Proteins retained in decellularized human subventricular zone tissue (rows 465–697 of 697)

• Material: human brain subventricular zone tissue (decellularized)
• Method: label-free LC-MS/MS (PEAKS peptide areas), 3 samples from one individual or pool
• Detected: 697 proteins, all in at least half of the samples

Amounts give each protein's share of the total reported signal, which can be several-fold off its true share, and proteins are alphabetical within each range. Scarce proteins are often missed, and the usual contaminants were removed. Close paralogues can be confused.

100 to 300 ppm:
AKAP12 [Q02952]; ALDH6A1 [Q02252]; ANXA2 [P07355]; APMAP [Q9HDC9]; ARF3 [P61204]; ARL6IP5 [O75915]; ATP5PF [P18859]; ATP6V1G2 [O95670]; BAIAP2 [Q9UQB8]; CSE1L [P55060]; CYC1 [P08574]; EIF5A [P63241]; FABP3 [P05413]; HSPE1 [P61604].
LGALS1 [P09382]; MRI1 [Q9BV20]; NCKIPSD [Q9NZQ3]; OGDHL [Q9ULD0]; P4HB [P07237]; RTCB [Q9Y3I0]; SARS1 [P49591]; SH3GL2 [Q99962]; TMOD2 [Q9NZR1]; VTA1 [Q9NP79]; XRCC6 [P12956].

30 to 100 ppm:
ABCA2 [Q9BZC7]; ACACA [Q13085]; ACTR2 [P61160]; AK1 [P00568]; AK4 [P27144]; ANXA1 [P04083]; APOB [P04114]; AQP1 [P29972]; AQP4 [P55087]; ARHGDIA [P52565]; ARHGEF11 [O15085]; ARL6IP1 [Q15041]; ARL8B [Q9NVJ2]; ARPC2 [O15144]; ATIC [P31939].
ATP5PO [P48047]; ATP6V1D [Q9Y5K8]; BCAS1 [O75363]; CA2 [P00918]; CADPS [Q9ULU8]; CAMK1D [Q8IU85]; CAPS [Q13938]; CCT4 [P50991]; CCT7 [Q99832]; CD47 [Q08722]; CDK5 [Q00535]; CLASP1 [Q7Z460]; CLTA [P09496]; CNTN2 [Q02246]; COL4A2 [P08572].
COMT [P21964]; COPS8 [Q99627]; CORO1A [P31146]; CPNE6 [O95741]; CRYL1 [Q9Y2S2]; CSRP1 [P21291]; CTSD [P07339]; CUL1 [Q13616]; CYRIA [Q9H0Q0]; CYRIB [Q9NUQ9]; DCTN2 [Q13561]; DDAH1 [O94760]; DLD [P09622]; DNAJC6 [O75061]; DOCK5 [Q9H7D0].
DPP10 [Q8N608]; DPP6 [P42658]; DPYSL4 [O14531]; DYNC1LI2 [O43237]; EIF4H [Q15056]; ELMO1 [Q92556]; ENO2 [P09104]; EPB41 [P11171]; FARP1 [Q9Y4F1]; FLOT1 [O75955]; FLOT2 [Q14254]; GAP43 [P17677]; GATD3 [P0DPI2]; GCLC [P48506]; GJA1 [P17302].
GNG2 [P59768]; GNL1 [P36915]; GOT2 [P00505]; GSTM3 [P21266]; HADHA [P40939]; HMOX2 [P30519]; HNRNPA0 [Q13151]; HNRNPDL [O14979]; HNRNPF [P52597]; HNRNPH1 [P31943]; HNRNPH3 [P31942]; HNRNPR [O43390]; HSPA4 [P34932]; ITSN1 [Q15811]; JAK1 [P23458].
KBTBD11 [O94819]; KIF21A [Q7Z4S6]; KIF2A [O00139]; KLC1 [Q07866]; KPNB1 [Q14974]; LAMP2 [P13473]; LASP1 [Q14847]; LDHB [P07195]; LIPE [Q05469]; LSAMP [Q13449]; MAP1S [Q66K74]; MAP2K2 [P36507]; MAPK1 [P28482]; MAPK3 [P27361]; MARCKS [P29966].
MARCKSL1 [P49006]; MLC1 [Q15049]; MYL6 [P60660]; NAPA [P54920]; NDUFA13 [Q9P0J0]; NDUFS5 [O43920]; NIPSNAP2 [O75323]; NUMA1 [Q14980]; OPA1 [O60313]; OPTN [Q96CV9]; PA2G4 [Q9UQ80]; PEBP1 [P30086]; PHB2 [Q99623]; PLS3 [P13797]; PPIL1 [Q9Y3C6].
PRDX3 [P30048]; PRKACB [P22694]; PRMT1 [Q99873]; PSMC1 [P62191]; PSMC2 [P35998]; PSMC5 [P62195]; PTPA [Q15257]; PTPRA [P18433]; PURA [Q00577]; RANBP1 [P43487]; RAPGEF2 [Q9Y4G8]; RASAL1 [O95294]; RHOA [P61586]; RNH1 [P13489]; RPLP2 [P05387].
RPN2 [P04844]; RPS14 [P62263]; SACM1L [Q9NTJ5]; SFXN3 [Q9BWM7]; SH3GLB2 [Q9NR46]; SLC1A2 [P43004]; SLC25A12 [O75746]; SLC25A13 [Q9UJS0]; SLC2A14 [Q8TDB8]; SLC2A3 [P11169]; SLC3A2 [P08195]; SLC4A10 [Q6U841]; SLK [Q9H2G2]; SNX6 [Q9UNH7]; SRCIN1 [Q9C0H9].
SRI [P30626]; STK39 [Q9UEW8]; STXBP6 [Q8NFX7]; SYP [P08247]; SYT1 [P21579]; SYT2 [Q8N9I0]; TCP1 [P17987]; TF [P02787]; TJP2 [Q9UDY2]; TLN1 [Q9Y490]; TLN2 [Q9Y4G6]; TRAP1 [Q12931]; TRIM28 [Q13263]; USP14 [P54578]; USP9X [Q93008].
VAT1 [Q99536].

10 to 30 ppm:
ADH5 [P11766]; AGAP1 [Q9UPQ3]; ALCAM [Q13740]; AMER2 [Q8N7J2]; AP3D1 [O14617]; ARPC1A [Q92747]; ATP5F1D [P30049]; CALU [O43852]; CAPRIN1 [Q14444].
CYB5R3 [P00387]; DDX1 [Q92499]; DLAT [P10515]; DLG1 [Q12959]; DMTN [Q08495]; DYNC1I2 [Q13409]; FLNA [P21333]; FOLH1 [Q04609]; HSPA4L [O95757].
IARS2 [Q9NSE4]; IGKC [P01834]; ILF2 [Q12905]; MAPRE3 [Q9UPY8]; NDUFS8 [O00217]; NEGR1 [Q7Z3B1]; NUDC [Q9Y266]; OLA1 [Q9NTK5]; PCYT2 [Q99447].
PDE1C [Q14123]; PLPBP [O94903]; PRPF8 [Q6P2Q9]; PRXL2A [Q9BRX8]; PSMC6 [P62333]; PSMD11 [O00231]; PSMD12 [O00232]; PSMD13 [Q9UNM6]; PSMD2 [Q13200].
PSMD3 [O43242]; RHEB [Q15382]; RPL8 [P62917]; RPS2 [P15880]; RPS9 [P46781]; TBC1D17 [Q9HA65]; VPS29 [Q9UBQ0]; XPO1 [O14980].

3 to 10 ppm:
ARFGEF3 [Q5TH69]; HUWE1 [Q7Z6Z7]; IGLC2 [P0DOY2]; IGLC3 [P0DOY3]; MPP2 [Q14168]; OXR1 [Q8N573]; PTBP1 [P26599]; RAP1GDS1 [P52306]; RPL35A [P18077]; SSB [P05455]; TNPO2 [O14787]; TPM4 [P67936]; VPS26B [Q4G0F5].